**60S ribosomal protein L28 (XP_017263027.1) in Kryptolebias marmoratus**

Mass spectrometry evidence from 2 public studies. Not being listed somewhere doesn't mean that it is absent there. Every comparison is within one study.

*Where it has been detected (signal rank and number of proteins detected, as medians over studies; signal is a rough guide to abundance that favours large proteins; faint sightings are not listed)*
liver [#150 of 800 (1 study)]
gonad [#150 of 370 (1 study)]
forebrain [#560 of 1200 (1 study)]